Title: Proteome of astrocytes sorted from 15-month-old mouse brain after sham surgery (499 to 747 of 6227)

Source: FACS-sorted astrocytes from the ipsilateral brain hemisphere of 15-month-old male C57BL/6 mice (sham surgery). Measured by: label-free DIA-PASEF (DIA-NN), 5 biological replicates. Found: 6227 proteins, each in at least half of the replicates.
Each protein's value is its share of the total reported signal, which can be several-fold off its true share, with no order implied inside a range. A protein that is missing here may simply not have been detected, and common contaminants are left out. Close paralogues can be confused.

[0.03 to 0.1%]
Acad9; Add1; Ak4; Akr1a1; Asph; Ca5b; Caap1; Cap1; Cct8; Cep170; Cirbp; Clu; Crip2; Ddx5; Dhx9; Eef2; Ewsr1; Fkbp1a; Gja1; Gk; Grm3; Hibch.
Hp1bp3; Impa1; Kgd4; Krt8; Lamp2; Lamtor1; Lyrm4; Map1lc3a; Map4; Map6d1; Matr3; Naaa; Ndufa8; Ndufb7; Ogdhl; Pabpc1; Pcbp2; Pea15; Pld3; Ppp1cb; Ppp2cb; Psip1.
Pspc1; Rab2a; Rab5a; Rap1b; Rplp0; Rpn1; Scarb2; Sncb; Srsf5; St13; Ube2n.

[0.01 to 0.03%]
Abhd14b; Acaa1a; Acot7; Acox1; Actn4; Add3; Akr1b1; Alb; Aldh1a1; Anp32e; Ap2b1; Arb2a; Arsb; Atad1; Atox1.
Atp1b3; Atp6v0d1; Atp6v1a; Baz1b; Bpnt2; Btbd17; C1qtnf5; Camk2a; Capns1; Capza2; Capzb; Cbr1; Cbr3; Cdc42ep4; Chdh.
Ckmt1; Clta; Cltb; Clybl; Cmpk2; Cndp2; Cnn3; Crat; Csnk2b; Cuta; Cyc1; Ddost; Dhrs1; Eef1g; Eftud2.
Eif1; Entpd2; Erlin2; Etnppl; Extl2; Fabp7; Fam120c; Fam162a; Fdxr; Fech; Fis1; Fkbp4; Gar1; Gcsh; Gmfb.
Gnaq; Gnas; Gng7; Gpm6a; Gpx4; Gsn; Gsta4; Gstk1; H2az1/H2az2; Hdac1; Hepacam; Hexb; Hmgb1; Hnrnpf; Hnrnph2.
Hnrnpul2; Hsbp1; Hsd17b12; Hspa1a; Idi1; Ilk; Ina; Isca2; Isoc2a; Kcnj10; Kpnb1; Ktn1; Kyat3; Letm1; Lman1.
Lman2; Lrpap1; Lsm2; Magoh/Magohb; Mapk3; Mapt; Mcfd2; Mpst; Mrpl12; Msi1; Myl12b; Naga; Nap1l4; Napa; Naxd.
Naxe; Nebl; Nefl; Nfu1; Ngef; Nipsnap1; Nmral1; Nsfl1c; Numa1; Nup153; Nutf2; Paics; Palm; Pccb; Pdcd6.
Pgm5; Phb2; Phpt1; Plcd1; Por; Ppa1; Ppp2r1a; Ppp3r1; Psma3; Psma5; Psma6; Psmb4; Psmb6; Ptbp1; Ptgr2.
Ptma; Pvalb; Rab14; Rab18; Rab1b; Rack1; Rbm8a; Rcc1; Rhoa; Rlbp1; Rnh1; Rpl23a; Rpl6; Rpl9; Rpn2.
Rps10; Rps12; Rps14; Rtcb; Sec61b; Sec61g; Septin11; Septin3; Septin5; Sf3a1; Sf3b3; Sfxn1; Sirt2; Snca; Snx3.
Sparcl1; Spr; Srsf9; Ssbp1; Ssr4; Stoml2; Stx1b; Stx7; Suox; Syp; Tagln2; Tecr; Timm8b; Tmed7; Tmx2.
Tor1aip1; Tpm1; Tra2a; Ttyh1; Tubb2a; Txndc12; Ube2v1; Ubqln2; Ufm1; Vapb; Vat1; Vcl; Wdr1; Zzef1.